Title: CNAG_06633 (Small subunit ribosomal protein S15) in Cryptococcus neoformans

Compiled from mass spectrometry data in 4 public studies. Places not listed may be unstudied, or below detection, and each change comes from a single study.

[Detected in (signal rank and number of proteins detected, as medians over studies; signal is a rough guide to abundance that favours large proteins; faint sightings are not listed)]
• cultured cells; no. 340 of 2700 (3 studies, 190 to 420)

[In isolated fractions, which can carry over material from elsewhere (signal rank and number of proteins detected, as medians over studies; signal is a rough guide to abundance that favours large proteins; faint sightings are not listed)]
• cultured cells, cytoplasm; no. 150 of 820 (1 study)

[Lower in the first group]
• DMEM at 37°C and 5% CO2 vs YPD at 30°C, wild type [Cryptococcus neoformans KN99 cells]: 11-fold (n=4)